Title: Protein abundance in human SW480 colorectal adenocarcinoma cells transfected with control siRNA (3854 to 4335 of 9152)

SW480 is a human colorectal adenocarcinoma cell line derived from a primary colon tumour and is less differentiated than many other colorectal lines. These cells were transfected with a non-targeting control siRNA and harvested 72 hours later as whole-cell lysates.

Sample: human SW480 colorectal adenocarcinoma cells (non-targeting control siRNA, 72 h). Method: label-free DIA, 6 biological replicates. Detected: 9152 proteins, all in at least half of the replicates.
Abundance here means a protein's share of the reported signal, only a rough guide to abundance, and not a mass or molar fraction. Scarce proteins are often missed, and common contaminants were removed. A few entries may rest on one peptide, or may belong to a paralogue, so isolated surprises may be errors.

rank	gene	name	abundance (ppm)
3854	TNRC18	Trinucleotide repeat-containing gene 18 protein	38
3855	RBM6	RNA-binding protein 6	38
3856	PRKD3	Serine/threonine-protein kinase D3	38
3857	BNIP1	Vesicle transport protein SEC20	38
3858	GGPS1	Geranylgeranyl pyrophosphate synthase	38
3859	BRAT1	Integrator complex assembly factor BRAT1	38
3860	DHRS11	Dehydrogenase/reductase SDR family member 11	38
3861	SYVN1	E3 ubiquitin-protein ligase synoviolin	38
3862	ZFYVE1	Zinc finger FYVE domain-containing protein 1	38
3863	CYP24A1	1,25-dihydroxyvitamin D(3) 24-hydroxylase, mitochondrial	38
3864	ZFP36L2	mRNA decay activator protein ZFP36L2	38
3865	NUCB1	Nucleobindin-1	38
3866	WTAP	Pre-mRNA-splicing regulator WTAP	38
3867	TRAF2	TNF receptor-associated factor 2	38
3868	PLD1	Phospholipase D1	38
3869	HACL1	2-hydroxyacyl-CoA lyase 1	38
3870	TRAF3	TNF receptor-associated factor 3	38
3871	ARHGAP12	Rho GTPase-activating protein 12	38
3872	FADS1	Acyl-CoA (8-3)-desaturase	38
3873	IPO8	Importin-8	38
3874	CYB5A	Cytochrome b5	38
3875	TIMM8A	Mitochondrial import inner membrane translocase subunit Tim8 A	38
3876	CDK4	Cyclin-dependent kinase 4	38
3877	TTF2	Transcription termination factor 2	38
3878	PLCH1	1-phosphatidylinositol 4,5-bisphosphate phosphodiesterase eta-1	38
3879	ZNHIT6	Box C/D snoRNA protein 1	38
3880	GATAD2B	Transcriptional repressor p66-beta	38
3881	AP1M2	AP-1 complex subunit mu-2	38
3882	FLYWCH2	FLYWCH family member 2	38
3883	EXOC5	Exocyst complex component 5	38
3884	STX6	Syntaxin-6	38
3885	INPPL1	Phosphatidylinositol 3,4,5-trisphosphate 5-phosphatase 2	38
3886	REEP3	Receptor expression-enhancing protein 3	37
3887	GIGYF1	GRB10-interacting GYF protein 1	37
3888	CLU	Clusterin	37
3889	GOSR2	Golgi SNAP receptor complex member 2	37
3890	TUT7	Terminal uridylyltransferase 7	37
3891	ARL5A	ADP-ribosylation factor-like protein 5A	37
3892	GBE1	1,4-alpha-glucan-branching enzyme	37
3893	FKBP8	Peptidyl-prolyl cis-trans isomerase FKBP8	37
3894	PLEKHO2	Pleckstrin homology domain-containing family O member 2	37
3895	RIOK2	Serine/threonine-protein kinase RIO2	37
3896	POP4	Ribonuclease P protein subunit p29	37
3897	HIF1AN	Hypoxia-inducible factor 1-alpha inhibitor	37
3898	FLOT1	Flotillin-1	37
3899	THADA	tRNA (32-2'-O)-methyltransferase regulator THADA	37
3900	DVL2	Segment polarity protein dishevelled homolog DVL-2	37
3901	CHURC1	Protein Churchill	37
3902	ARHGEF18	Rho guanine nucleotide exchange factor 18	37
3903	POP1	Ribonucleases P/MRP protein subunit POP1	37
3904	MED15	Mediator of RNA polymerase II transcription subunit 15	37
3905	HPGD	15-hydroxyprostaglandin dehydrogenase [NAD(+)]	37
3906	NT5DC2	5'-nucleotidase domain-containing protein 2	37
3907	RAB32	Ras-related protein Rab-32	37
3908	CDKN2AIPNL	CDKN2AIP N-terminal-like protein	37
3909	PLCD1	1-phosphatidylinositol 4,5-bisphosphate phosphodiesterase delta-1	37
3910	COX7A2L	Cytochrome c oxidase subunit 7A2-like, mitochondrial	37
3911	NME6	Nucleoside diphosphate kinase 6	37
3912	INTS7	Integrator complex subunit 7	37
3913	HRAS	GTPase HRas	37
3914	PADI1	Protein-arginine deiminase type-1	37
3915	OBSL1	Obscurin-like protein 1	37
3916	PLEKHA5	Pleckstrin homology domain-containing family A member 5	37
3917	CYGB	Cytoglobin	37
3918	ANKRD12	Ankyrin repeat domain-containing protein 12	37
3919	RPF1	Ribosome production factor 1	37
3920	CENPF	Centromere protein F	37
3921	DGUOK	Deoxyguanosine kinase, mitochondrial	37
3922	REEP4	Receptor expression-enhancing protein 4	37
3923	LMF2	Lipase maturation factor 2	37
3924	BICD2	Protein bicaudal D homolog 2	37
3925	NAA30	N-alpha-acetyltransferase 30	37
3926	SURF1	Surfeit locus protein 1	37
3927	RABEPK	Rab9 effector protein with kelch motifs	37
3928	NRF1	Nuclear respiratory factor 1	37
3929	SKIC2	Superkiller complex protein 2	37
3930	AGPAT3	1-acyl-sn-glycerol-3-phosphate acyltransferase gamma	37
3931	INTS6	Integrator complex subunit 6	37
3932	RAB3GAP1	Rab3 GTPase-activating protein catalytic subunit	37
3933	DDX28	Probable ATP-dependent RNA helicase DDX28	36
3934	SLC44A2	Choline transporter-like protein 2	36
3935	SMG8	Nonsense-mediated mRNA decay factor SMG8	36
3936	CPSF4	Cleavage and polyadenylation specificity factor subunit 4	36
3937	PRNP	Major prion protein	36
3938	WASHC2A	WASH complex subunit 2A	36
3939	FUNDC2	FUN14 domain-containing protein 2	36
3940	BIN1	Myc box-dependent-interacting protein 1	36
3941	ICMT	Protein-S-isoprenylcysteine O-methyltransferase	36
3942	MCUR1	Mitochondrial calcium uniporter regulator 1	36
3943	RAB9A	Ras-related protein Rab-9A	36
3944	TRADD	Tumor necrosis factor receptor type 1-associated DEATH domain protein	36
3945	RUNX2	Runt-related transcription factor 2	36
3946	HAUS7	HAUS augmin-like complex subunit 7	36
3947	ZCCHC8	Zinc finger CCHC domain-containing protein 8	36
3948	APBB2	Amyloid beta precursor protein binding family B member 2	36
3949	SNRPC	U1 small nuclear ribonucleoprotein C	36
3950	NGDN	Neuroguidin	36
3951	LMCD1	LIM and cysteine-rich domains protein 1	36
3952	ATP6AP2	Renin receptor	36
3953	PDK1	[Pyruvate dehydrogenase (acetyl-transferring)] kinase isozyme 1, mitochondrial	36
3954	IFRD1	Interferon-related developmental regulator 1	36
3955	MMS19	MMS19 nucleotide excision repair protein homolog	36
3956	ACSF2	Medium-chain acyl-CoA ligase ACSF2, mitochondrial	36
3957	FANCD2	Fanconi anemia group D2 protein	36
3958	PHC2	Polyhomeotic-like protein 2	36
3959	ZNF318	Zinc finger protein 318	36
3960	COG4	Conserved oligomeric Golgi complex subunit 4	36
3961	ESRP2	Epithelial splicing regulatory protein 2	36
3962	TPRN	Taperin	36
3963	ACTR1B	Beta-centractin	36
3964	STRIP1	Striatin-interacting protein 1	36
3965	CDC25C	M-phase inducer phosphatase 3	36
3966	PIP4K2B	Phosphatidylinositol 5-phosphate 4-kinase type-2 beta	36
3967	POLQ	DNA polymerase theta	36
3968	NECAP2	Adaptin ear-binding coat-associated protein 2	36
3969	WDR48	WD repeat-containing protein 48	36
3970	GPHN	Gephyrin	36
3971	FAIM	Fas apoptotic inhibitory molecule 1	36
3972	INTS8	Integrator complex subunit 8	36
3973	TMEM63A	Mechanosensitive cation channel TMEM63A	36
3974	C2CD5	C2 domain-containing protein 5	36
3975	TMEM263	Transmembrane protein 263	36
3976	NUDT16L1	Tudor-interacting repair regulator protein	36
3977	APLP2	Amyloid beta precursor like protein 2	36
3978	TSPO	Translocator protein	36
3979	CANT1	Soluble calcium-activated nucleotidase 1	36
3980	SYF2	Pre-mRNA-splicing factor SYF2	36
3981	TRMT2A	tRNA (uracil-5-)-methyltransferase homolog A	36
3982	GXYLT1	Glucoside xylosyltransferase 1	36
3983	DDI2	Protein DDI1 homolog 2	36
3984	SPAST	Spastin	36
3985	MAP7D1	MAP7 domain-containing protein 1	36
3986	NAA20	N-alpha-acetyltransferase 20	36
3987	TSPAN3	Tetraspanin-3	36
3988	SLC38A1	Sodium-coupled neutral amino acid symporter 1	36
3989	EIF5A2	Eukaryotic translation initiation factor 5A-2	36
3990	PTGR2	Prostaglandin reductase 2	36
3991	AAR2	Protein AAR2 homolog	36
3992	NID2	Nidogen-2	36
3993	TXN2	Thioredoxin, mitochondrial	36
3994	TTC19	Tetratricopeptide repeat protein 19, mitochondrial	36
3995	MICOS10	MICOS complex subunit MIC10	36
3996	COL18A1	Collagen alpha-1(XVIII) chain	36
3997	UBR1	E3 ubiquitin-protein ligase UBR1	36
3998	NPTN	Neuroplastin	36
3999	TIMM10	Mitochondrial import inner membrane translocase subunit Tim10	36
4000	AGO3	Protein argonaute-3	36
4001	MICALL2	MICAL-like protein 2	36
4002	NAXD	ATP-dependent (S)-NAD(P)H-hydrate dehydratase	36
4003	ATP13A3	Polyamine-transporting ATPase 13A3	35
4004	ATAD2	ATPase family AAA domain-containing protein 2	35
4005	RPAP1	RNA polymerase II-associated protein 1	35
4006	PTTG1	Securin	35
4007	THAP4	Peroxynitrite isomerase THAP4	35
4008	ASH2L	Set1/Ash2 histone methyltransferase complex subunit ASH2	35
4009	ARID1A	AT-rich interactive domain-containing protein 1A	35
4010	FAS	Tumor necrosis factor receptor superfamily member 6	35
4011	MAPKAPK3	MAP kinase-activated protein kinase 3	35
4012	MRPS9	Small ribosomal subunit protein uS9m	35
4013	ARAP3	Arf-GAP with Rho-GAP domain, ANK repeat and PH domain-containing protein 3	35
4014	PHF23	PHD finger protein 23	35
4015	PTPN3	Tyrosine-protein phosphatase non-receptor type 3	35
4016	NCKIPSD	NCK-interacting protein with SH3 domain	35
4017	HDHD3	Haloacid dehalogenase-like hydrolase domain-containing protein 3	35
4018	CARD19	Caspase recruitment domain-containing protein 19	35
4019	LAMA3	Laminin subunit alpha-3	35
4020	BCL10	B-cell lymphoma/leukemia 10	35
4021	CCNC	Cyclin-C	35
4022	NAA16	N-alpha-acetyltransferase 16, NatA auxiliary subunit	35
4023	NAA40	N-alpha-acetyltransferase 40	35
4024	ASAP1	Arf-GAP with SH3 domain, ANK repeat and PH domain-containing protein 1	35
4025	TIMP3	Metalloproteinase inhibitor 3	35
4026	MBD3	Methyl-CpG-binding domain protein 3	35
4027	FAM169A	Soluble lamin-associated protein of 75 kDa	35
4028	OSBPL5	Oxysterol-binding protein-related protein 5	35
4029	MKLN1	Muskelin	35
4030	IFI35	Interferon-induced 35 kDa protein	35
4031	AKT2	RAC-beta serine/threonine-protein kinase	35
4032	SHC1	SHC-transforming protein 1	35
4033	COMMD9	COMM domain-containing protein 9	35
4034	MTARC2	Mitochondrial amidoxime reducing component 2	35
4035	LRSAM1	E3 ubiquitin-protein ligase LRSAM1	35
4036	BRD8	Bromodomain-containing protein 8	35
4037	CREBBP	CREB-binding protein	35
4038	BLTP3A	Bridge-like lipid transfer protein family member 3A	35
4039	ATG5	Autophagy protein 5	35
4040	SPPL2A	Signal peptide peptidase-like 2A	35
4041	LDLR	Low-density lipoprotein receptor	35
4042	ARMC6	Armadillo repeat-containing protein 6	35
4043	RERE	Arginine-glutamic acid dipeptide repeats protein	35
4044	BCKDHB	2-oxoisovalerate dehydrogenase subunit beta, mitochondrial	35
4045	PKNOX1	Homeobox protein PKNOX1	35
4046	BCL2L12	Bcl-2-like protein 12	35
4047	GOLM1	Golgi membrane protein 1	35
4048	DMAC2L	ATP synthase subunit s, mitochondrial	35
4049	EIF1AD	Probable RNA-binding protein EIF1AD	35
4050	ABCD1	ATP-binding cassette sub-family D member 1	35
4051	PHF14	PHD finger protein 14	35
4052	TTC21A	Tetratricopeptide repeat protein 21A	35
4053	MLYCD	Malonyl-CoA decarboxylase, mitochondrial	35
4054	AGFG1	Arf-GAP domain and FG repeat-containing protein 1	35
4055	ARIH1	E3 ubiquitin-protein ligase ARIH1	35
4056	SDHD	Succinate dehydrogenase [ubiquinone] cytochrome b small subunit, mitochondrial	35
4057	ARHGEF16	Rho guanine nucleotide exchange factor 16	35
4058	ST14	Suppressor of tumorigenicity 14 protein	35
4059	ARHGAP17	Rho GTPase-activating protein 17	35
4060	PTCD1	Pentatricopeptide repeat-containing protein 1, mitochondrial	35
4061	STAT2	Signal transducer and activator of transcription 2	35
4062	NDUFAF1	Complex I intermediate-associated protein 30, mitochondrial	35
4063	IFT25	Intraflagellar transport protein 25 homolog	35
4064	CENPC	Centromere protein C	35
4065	MAFF	Transcription factor MafF	35
4066	MPP1	55 kDa erythrocyte membrane protein	35
4067	AXL	Tyrosine-protein kinase receptor UFO	35
4068	CPLX2	Complexin-2	35
4069	CTSC	Dipeptidyl peptidase 1	35
4070	SNX15	Sorting nexin-15	35
4071	ANAPC1	Anaphase-promoting complex subunit 1	35
4072	GAK	Cyclin-G-associated kinase	35
4073	STX5	Syntaxin-5	35
4074	CDC7	Cell division cycle 7-related protein kinase	35
4075	SH3BP1	SH3 domain-binding protein 1	35
4076	SRBD1	S1 RNA-binding domain-containing protein 1	35
4077	CCDC22	Coiled-coil domain-containing protein 22	35
4078	ASMTL	Probable bifunctional dTTP/UTP pyrophosphatase/methyltransferase protein	34
4079	DHX29	ATP-dependent RNA helicase DHX29	34
4080	IPO11	Importin-11	34
4081	BCL7B	B-cell CLL/lymphoma 7 protein family member B	34
4082	ECHDC1	Ethylmalonyl-CoA decarboxylase	34
4083	SMAD3	Mothers against decapentaplegic homolog 3	34
4084	GTF2H2	General transcription factor IIH subunit 2	34
4085	NFATC2IP	NFATC2-interacting protein	34
4086	GLMN	Glomulin	34
4087	TGFBI	Transforming growth factor-beta-induced protein ig-h3	34
4088	STX12	Syntaxin-12	34
4089	RAB4B	Ras-related protein Rab-4B	34
4090	COMMD2	COMM domain-containing protein 2	34
4091	HOXB6	Homeobox protein Hox-B6	34
4092	GLT8D1	Glycosyltransferase 8 domain-containing protein 1	34
4093	ZMAT2	Zinc finger matrin-type protein 2	34
4094	NBAS	NBAS subunit of NRZ tethering complex	34
4095	CCNH	Cyclin-H	34
4096	RARS2	Probable arginine--tRNA ligase, mitochondrial	34
4097	CSNK1G3	Casein kinase I isoform gamma-3	34
4098	MTFP1	Mitochondrial fission process protein 1	34
4099	DHX40	Probable ATP-dependent RNA helicase DHX40	34
4100	ATF7IP	Activating transcription factor 7-interacting protein 1	34
4101	SAMD4A	Protein Smaug homolog 1	34
4102	ERGIC2	Endoplasmic reticulum-Golgi intermediate compartment protein 2	34
4103	TMEM209	Transmembrane protein 209	34
4104	AXIN2	Axin-2	34
4105	RETREG3	Reticulophagy regulator 3	34
4106	WAPL	Wings apart-like protein homolog	34
4107	ATP11B	Phospholipid-transporting ATPase IF	34
4108	NELFA	Negative elongation factor A	34
4109	CHCHD1	Small ribosomal subunit protein mS37	34
4110	INTS9	Integrator complex subunit 9	34
4111	THUMPD3	tRNA (guanine(6)-N(2))-methyltransferase THUMP3	34
4112	TBC1D20	TBC1 domain family member 20	34
4113	PEX3	Peroxisomal biogenesis factor 3	34
4114	KIF14	Kinesin-like protein KIF14	34
4115	CEP78	Centrosomal protein of 78 kDa	34
4116	TSSC4	U5 small nuclear ribonucleoprotein TSSC4	34
4117	PKP4	Plakophilin-4	34
4118	CD70	CD70 antigen	34
4119	FNTB	Protein farnesyltransferase subunit beta	34
4120	MED29	Mediator of RNA polymerase II transcription subunit 29	34
4121	FASTKD2	FAST kinase domain-containing protein 2, mitochondrial	34
4122	UEVLD	Ubiquitin-conjugating enzyme E2 variant 3	34
4123	XRCC4	DNA repair protein XRCC4	34
4124	RAP2C	Ras-related protein Rap-2c	34
4125	TMEM223	Transmembrane protein 223	34
4126	MTMR1	Phosphatidylinositol-3-phosphate phosphatase MTMR1	34
4127	OPTN	Optineurin	34
4128	UBE2R2	Ubiquitin-conjugating enzyme E2 R2	34
4129	MRPL27	Large ribosomal subunit protein bL27m	34
4130	ERCC5	DNA excision repair protein ERCC-5	34
4131	KIAA1191	Putative monooxygenase p33MONOX	34
4132	C14orf119	Uncharacterized protein C14orf119	34
4133	ILVBL	2-hydroxyacyl-CoA lyase 2	34
4134	EXOC6	Exocyst complex component 6	34
4135	ALG11	GDP-Man:Man(3)GlcNAc(2)-PP-Dol alpha-1,2-mannosyltransferase	34
4136	SYNRG	Synergin gamma	34
4137	APP	Amyloid-beta precursor protein	34
4138	PELO	Protein pelota homolog	34
4139	MPHOSPH6	M-phase phosphoprotein 6	34
4140	KIF20B	Kinesin-like protein KIF20B	34
4141	TRIM56	E3 ubiquitin-protein ligase TRIM56	34
4142	SIPA1L1	Signal-induced proliferation-associated 1-like protein 1	34
4143	RAMAC	RNA guanine-N7 methyltransferase activating subunit	34
4144	PCCA	Propionyl-CoA carboxylase alpha chain, mitochondrial	34
4145	COX19	Cytochrome c oxidase assembly protein COX19	34
4146	ARRDC1	Arrestin domain-containing protein 1	34
4147	RAF1	RAF proto-oncogene serine/threonine-protein kinase	33
4148	PARVB	Beta-parvin	33
4149	URGCP	Up-regulator of cell proliferation	33
4150	SDSL	Serine dehydratase-like	33
4151	WRAP53	Telomerase Cajal body protein 1	33
4152	SFRP5	Secreted frizzled-related protein 5	33
4153	AP5Z1	AP-5 complex subunit zeta-1	33
4154	DEPDC7	DEP domain-containing protein 7	33
4155	LRRC8A	Volume-regulated anion channel subunit LRRC8A	33
4156	POGZ	Pogo transposable element with ZNF domain	33
4157	XPNPEP3	Xaa-Pro aminopeptidase 3	33
4158	MNAT1	CDK-activating kinase assembly factor MAT1	33
4159	PDZD11	PDZ domain-containing protein 11	33
4160	AKAP8	A-kinase anchor protein 8	33
4161	ACSL6	Long-chain-fatty-acid--CoA ligase 6	33
4162	STAP2	Signal-transducing adaptor protein 2	33
4163	GNB1L	Guanine nucleotide-binding protein subunit beta-like protein 1	33
4164	ZFPL1	Zinc finger protein-like 1	33
4165	CHMP4C	Charged multivesicular body protein 4c	33
4166	FAM89A	Protein FAM89A	33
4167	GALNT7	N-acetylgalactosaminyltransferase 7	33
4168	BPTF	Nucleosome-remodeling factor subunit BPTF	33
4169	BAD	Bcl2-associated agonist of cell death	33
4170	Q6ZSR9	Uncharacterized protein FLJ45252	33
4171	MAPK10	Mitogen-activated protein kinase 10	33
4172	TRIO	Triple functional domain protein	33
4173	EHD2	EH domain-containing protein 2	33
4174	APCDD1	Protein APCDD1	33
4175	RELCH	RAB11-binding protein RELCH	33
4176	ALG9	Alpha-1,2-mannosyltransferase ALG9	33
4177	ADGRE5	Adhesion G protein-coupled receptor E5	33
4178	ATG9A	Autophagy-related protein 9A	33
4179	NEK3	Serine/threonine-protein kinase Nek3	33
4180	FBXO7	F-box only protein 7	33
4181	MRPS30	Large ribosomal subunit protein mL65	33
4182	CKMT2	Creatine kinase S-type, mitochondrial	33
4183	FLYWCH1	FLYWCH-type zinc finger-containing protein 1	33
4184	HECTD3	E3 ubiquitin-protein ligase HECTD3	33
4185	ISCA2	Iron-sulfur cluster assembly 2 homolog, mitochondrial	33
4186	COMMD8	COMM domain-containing protein 8	33
4187	RBM38	RNA-binding protein 38	33
4188	CHDH	Choline dehydrogenase, mitochondrial	33
4189	NOTCH1	Neurogenic locus notch homolog protein 1	33
4190	TDP2	Tyrosyl-DNA phosphodiesterase 2	33
4191	COG5	Conserved oligomeric Golgi complex subunit 5	33
4192	ARHGAP29	Rho GTPase-activating protein 29	33
4193	MLF2	Myeloid leukemia factor 2	33
4194	ZBTB38	Zinc finger and BTB domain-containing protein 38	33
4195	KATNA1	Katanin p60 ATPase-containing subunit A1	33
4196	MGAT5	Alpha-1,6-mannosylglycoprotein 6-beta-N-acetylglucosaminyltransferase A	33
4197	STARD4	StAR-related lipid transfer protein 4	33
4198	OGFOD1	Prolyl 3-hydroxylase OGFOD1	33
4199	STK38L	Serine/threonine-protein kinase 38-like	33
4200	DCUN1D4	DCN1-like protein 4	33
4201	MRPS11	Small ribosomal subunit protein uS11m	33
4202	UQCC3	Ubiquinol-cytochrome-c reductase complex assembly factor 3	33
4203	HJURP	Holliday junction recognition protein	33
4204	MICALL1	MICAL-like protein 1	33
4205	GTPBP1	GTP-binding protein 1	33
4206	RMDN3	Regulator of microtubule dynamics protein 3	33
4207	RIOK3	Serine/threonine-protein kinase RIO3	33
4208	MED17	Mediator of RNA polymerase II transcription subunit 17	33
4209	SIN3A	Paired amphipathic helix protein Sin3a	33
4210	QKI	KH domain-containing RNA-binding protein QKI	33
4211	AGO2	Protein argonaute-2	33
4212	CKS1B	Cyclin-dependent kinases regulatory subunit 1	33
4213	HS1BP3	HCLS1-binding protein 3	33
4214	ALG2	Alpha-1,3/1,6-mannosyltransferase ALG2	33
4215	ASCC3	Activating signal cointegrator 1 complex subunit 3	33
4216	ZNF813	Zinc finger protein 813	33
4217	LARP4B	La-related protein 4B	33
4218	COMMD5	COMM domain-containing protein 5	33
4219	MAPK9	Mitogen-activated protein kinase 9	33
4220	PLAUR	Urokinase plasminogen activator surface receptor	33
4221	SMC6	Structural maintenance of chromosomes protein 6	33
4222	UBAC2	Ubiquitin-associated domain-containing protein 2	33
4223	NAB2	NGFI-A-binding protein 2	33
4224	REPS1	RalBP1-associated Eps domain-containing protein 1	32
4225	FHL3	Four and a half LIM domains protein 3	32
4226	FN1	Fibronectin	32
4227	PGPEP1	Pyroglutamyl-peptidase 1	32
4228	AVEN	Cell death regulator Aven	32
4229	SEC24D	Protein transport protein Sec24D	32
4230	STX4	Syntaxin-4	32
4231	TMUB1	Transmembrane and ubiquitin-like domain-containing protein 1	32
4232	SLC30A7	Zinc transporter 7	32
4233	PCLAF	PCNA-associated factor	32
4234	PPM1F	Protein phosphatase 1F	32
4235	MYO5A	Unconventional myosin-Va	32
4236	ERCC2	General transcription and DNA repair factor IIH helicase subunit XPD	32
4237	EIF2D	Eukaryotic translation initiation factor 2D	32
4238	TRPT1	tRNA 2'-phosphotransferase 1	32
4239	RSF1	Remodeling and spacing factor 1	32
4240	HACD2	Very-long-chain (3R)-3-hydroxyacyl-CoA dehydratase 2	32
4241	MUC13	Mucin-13	32
4242	ANAPC2	Anaphase-promoting complex subunit 2	32
4243	AAK1	AP2-associated protein kinase 1	32
4244	APOOL	MICOS complex subunit MIC27	32
4245	ASH1L	Histone-lysine N-methyltransferase ASH1L	32
4246	HELZ2	3'-5' exoribonuclease HELZ2	32
4247	FGFR1OP2	FGFR1 oncogene partner 2	32
4248	POP5	Ribonuclease P/MRP protein subunit POP5	32
4249	SYNGR1	Synaptogyrin-1	32
4250	SIPA1L3	Signal-induced proliferation-associated 1-like protein 3	32
4251	PTDSS2	Phosphatidylserine synthase 2	32
4252	TAF2	Transcription initiation factor TFIID subunit 2	32
4253	VPS50	Syndetin	32
4254	THAP11	THAP domain-containing protein 11	32
4255	MKRN2	E3 ubiquitin-protein ligase makorin-2	32
4256	SCAF8	SR-related and CTD-associated factor 8	32
4257	C1D	Nuclear nucleic acid-binding protein C1D	32
4258	TCP11L1	T-complex protein 11-like protein 1	32
4259	SHROOM2	Protein Shroom2	32
4260	CTDSPL	CTD small phosphatase-like protein	32
4261	DPH1	2-(3-amino-3-carboxypropyl)histidine synthase subunit 1	32
4262	GIT1	ARF GTPase-activating protein GIT1	32
4263	TLK1	Serine/threonine-protein kinase tousled-like 1	32
4264	FYTTD1	UAP56-interacting factor	32
4265	RINT1	RAD50-interacting protein 1	32
4266	ACTR5	Actin-related protein 5	32
4267	ANAPC5	Anaphase-promoting complex subunit 5	32
4268	TNFRSF10B	Tumor necrosis factor receptor superfamily member 10B	32
4269	AFF4	AF4/FMR2 family member 4	32
4270	RNGTT	mRNA-capping enzyme	32
4271	VTI1A	Vesicle transport through interaction with t-SNAREs homolog 1A	32
4272	DDX49	Probable ATP-dependent RNA helicase DDX49	32
4273	PPP6R1	Serine/threonine-protein phosphatase 6 regulatory subunit 1	32
4274	TMTC3	Protein O-mannosyl-transferase TMTC3	32
4275	GUK1	Guanylate kinase	32
4276	MRPS21	Small ribosomal subunit protein bS21m	32
4277	KANK2	KN motif and ankyrin repeat domain-containing protein 2	32
4278	RNF214	RING finger protein 214	32
4279	GCFC2	Intron Large complex component GCFC2	32
4280	NLE1	Notchless protein homolog 1	32
4281	BOD1L1	Biorientation of chromosomes in cell division protein 1-like 1	32
4282	ELP2	Elongator complex protein 2	32
4283	UBE2Q2	Ubiquitin-conjugating enzyme E2 Q2	32
4284	KDELR3	ER lumen protein-retaining receptor 3	32
4285	TRIM21	E3 ubiquitin-protein ligase TRIM21	32
4286	CD82	CD82 antigen	32
4287	VPS52	Vacuolar protein sorting-associated protein 52 homolog	32
4288	KIF3A	Kinesin-like protein KIF3A	32
4289	UBE2L6	Ubiquitin/ISG15-conjugating enzyme E2 L6	32
4290	ARIH2	E3 ubiquitin-protein ligase ARIH2	32
4291	HCFC2	Host cell factor 2	32
4292	RBBP6	E3 ubiquitin-protein ligase RBBP6	32
4293	CHCHD4	Mitochondrial intermembrane space import and assembly protein 40	32
4294	TRAPPC5	Trafficking protein particle complex subunit 5	32
4295	KGD4	Alpha-ketoglutarate dehydrogenase component 4	32
4296	SGF29	SAGA-associated factor 29	32
4297	MAX	Protein max	31
4298	PRKAR1B	cAMP-dependent protein kinase type I-beta regulatory subunit	31
4299	NDUFB5	NADH dehydrogenase [ubiquinone] 1 beta subcomplex subunit 5, mitochondrial	31
4300	SNAPIN	SNARE-associated protein Snapin	31
4301	ZAP70	Tyrosine-protein kinase ZAP-70	31
4302	TDP1	Tyrosyl-DNA phosphodiesterase 1	31
4303	MTPAP	Poly(A) RNA polymerase, mitochondrial	31
4304	MMP15	Matrix metalloproteinase-15	31
4305	NAB1	NGFI-A-binding protein 1	31
4306	PAN3	PAN2-PAN3 deadenylation complex subunit PAN3	31
4307	SDF2	Stromal cell-derived factor 2	31
4308	ZCCHC17	Zinc finger CCHC domain-containing protein 17	31
4309	CDC40	Pre-mRNA-processing factor 17	31
4310	PRKRIP1	PRKR-interacting protein 1	31
4311	FERMT2	Fermitin family homolog 2	31
4312	QPCTL	Glutaminyl-peptide cyclotransferase-like protein	31
4313	STBD1	Starch-binding domain-containing protein 1	31
4314	ACSS1	Acetyl-coenzyme A synthetase 2-like, mitochondrial	31
4315	MAOB	Amine oxidase [flavin-containing] B	31
4316	SLAIN2	SLAIN motif-containing protein 2	31
4317	EEFSEC	Selenocysteine-specific elongation factor	31
4318	EHHADH	Peroxisomal bifunctional enzyme	31
4319	NEPRO	Nucleolus and neural progenitor protein	31
4320	CCNL1	Cyclin-L1	31
4321	DNAJA4	DnaJ homolog subfamily A member 4	31
4322	NDUFB6	NADH dehydrogenase [ubiquinone] 1 beta subcomplex subunit 6	31
4323	FBXO22	F-box only protein 22	31
4324	BET1L	BET1-like protein	31
4325	TSR2	Pre-rRNA-processing protein TSR2 homolog	31
4326	NIT1	Deaminated glutathione amidase	31
4327	ATP2B1	Plasma membrane calcium-transporting ATPase 1	31
4328	KBTBD2	Kelch repeat and BTB domain-containing protein 2	31
4329	SP140L	Nuclear body protein SP140-like protein	31
4330	USP36	Ubiquitin carboxyl-terminal hydrolase 36	31
4331	RAB12	Ras-related protein Rab-12	31
4332	FBP1	Fructose-1,6-bisphosphatase 1	31
4333	LUZP1	Leucine zipper protein 1	31
4334	LAMC2	Laminin subunit gamma-2	31
4335	FGD4	FYVE, RhoGEF and PH domain-containing protein 4	31